Ppp5c – Serine/threonine-protein phosphatase 5, Rattus norvegicus [P53042]

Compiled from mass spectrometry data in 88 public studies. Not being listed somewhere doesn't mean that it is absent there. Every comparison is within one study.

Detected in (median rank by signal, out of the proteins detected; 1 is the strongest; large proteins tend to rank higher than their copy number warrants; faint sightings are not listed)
• spermatids — #310 of 4200 (1 study)
• spermatocytes — #360 of 4300 (1 study)
• lateral septum — #370 of 3800 (1 study)
• neurointermediate lobe of pituitary — #660 of 7400 (2 studies, 590 to 740)
• medial amygdala — #680 of 4500 (1 study)
• medial prefrontal cortex — #680 of 4500 (1 study)
• hippocampus — #680 of 4200 (10 studies, middle half 530 to 820)
• neocortex — #610 of 3300 (1 study)
• frontal cortex — #850 of 5800 (2 studies, 690 to 1000)
• spinal cord — #900 of 5500 (4 studies, 470 to 1500)
• nucleus accumbens — #960 of 5900 (2 studies, 400 to 1500)
• heart primordium — #1200 of 7200 (1 study)
• INS-1E cells — #1100 of 6300 (2 studies, 1000 to 1100)
• visual cortex — #600 of 1900 (1 study)
• RCS cells — #820 of 3400 (1 study)
• cerebrospinal fluid — #440 of 990 (1 study)
• testis — #790 of 3000 (4 studies, 720 to 1500)
• intestinal fluid — #330 of 480 (1 study)
• left ventricle — #1100 of 5400 (1 study)
• primitive heart tube — #1300 of 7100 (1 study)
• right ventricle — #1100 of 5300 (1 study)
• PC12 cells — #940 of 3600 (3 studies, 510 to 2400)
• INS-1 832/13 cells — #900 of 3200 (1 study)
• right atrium — #1200 of 5700 (1 study)
• cultured neuronal cells — #1300 of 6300 (1 study)
• left atrium — #1300 of 5600 (1 study)
• ependymal cells — #580 of 1100 (1 study)
• brain — #990 of 3200 (7 studies, 880 to 1600)
• INS-1 cells — #1300 of 5000 (1 study)
• cortical neurons — #1100 of 3300 (2 studies, 980 to 1100)
• oligodendrocyte precursor cells — #1100 of 3400 (1 study)
• cerebral cortex — #1200 of 3900 (1 study)
• heart — #1300 of 4200 (9 studies, middle half 1100 to 1600)
• heart ventricle — #920 of 2100 (1 study)
• plantaris muscle — #680 of 1100 (1 study)
• Sertoli cells — #1400 of 4400 (1 study)
• heart left ventricle — #1200 of 3400 (3 studies, 470 to 2100)
• submandibular gland — #1400 of 4700 (1 study)
• cardiomyocytes — #1300 of 3500 (4 studies, 920 to 1600)
• muscle — #870 of 1400 (1 study)
• thymus — #1400 of 3800 (1 study)
• R28 cells — #1500 of 4200 (1 study)
• kidney — #1800 of 5100 (5 studies, 1500 to 2700)
• bone marrow mesenchymal stromal cells — #2200 of 7300 (1 study)
• cerebellar white matter — #1800 of 4900 (1 study)
• colon — #1100 of 1800 (1 study)
• spinal dorsal horn — #1100 of 1700 (1 study)
• cerebellum molecular layer — #1900 of 5100 (1 study)
• astrocytes — #1700 of 3700 (1 study)
• skeletal muscle — #1400 of 2600 (2 studies, 1100 to 1800)
• cardiac fibroblasts — #1600 of 2800 (1 study)
• lung — #2200 of 5100 (3 studies, 1600 to 3100)
• liver — #2000 of 3700 (7 studies, 1100 to 2800)
• spleen — #1700 of 2600 (1 study)
• NR8383 cells — #2600 of 6000 (1 study)
• kidney tubules — #2700 of 5900 (1 study)
• prostate — #2500 of 3900 (1 study)
• glomerulus — #3200 of 6200 (1 study)

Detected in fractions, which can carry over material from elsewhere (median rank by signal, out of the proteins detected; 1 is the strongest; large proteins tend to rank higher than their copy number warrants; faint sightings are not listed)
• INS-1E cells, cytoplasm — #500 of 6800 (1 study)
• frontal cortex, synaptosomes — #910 of 6700 (1 study)
• cultured neurons, membranes — #560 of 2300 (1 study)
• PC12 cells, culture medium — #520 of 1900 (1 study)
• hippocampus, synaptoneurosomes — #820 of 3800 (1 study)

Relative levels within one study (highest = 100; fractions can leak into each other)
• testis 100, brain 79, skeletal muscle 39, heart 31, down to liver 14
• testis 100, kidney 32, skeletal muscle 29, lung 24
• fractions of INS-1E cells: cytoplasm 100, whole 27, nucleus 1, membranes 1

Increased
• membrane-enriched fraction of rat L6 myoblast cell line differentiated into myotubes; 3 days of differentiation vs undifferentiated myoblasts: 1.3× (n=3)
• membrane-enriched fraction of rat L6 myoblast cell line differentiated into myotubes; 7-day myotubes vs undifferentiated myoblasts: 1.7× (n=3)

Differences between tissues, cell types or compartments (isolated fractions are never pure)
• femoral bone tissue of rats; defect callus with scaffold vs contralateral bone, diabetic rats, 21 days: 1.5× lower (n=4)
• Rattus norvegicus INS-1E cells; cytoplasm vs total lysate: 2.7× higher (n=3)
• Rattus norvegicus INS-1E cells; membrane fraction vs total lysate: 30× lower (n=3)
• Rattus norvegicus INS-1E cells; nucleus vs total lysate: 24× lower (n=3)
• Rattus norvegicus; liver vs brain: 5.8× lower (n=8, technical repeats)
• Rattus norvegicus; skeletal muscle vs liver, both fresh frozen: 4.5× higher (n=4)
• Rattus norvegicus; testis vs liver, both fresh frozen: 7.9× higher (n=4)
• Rattus norvegicus; testis vs kidney: 3.2× higher (n=4)
• Rattus norvegicus; testis vs liver: 3.4× higher (n=3)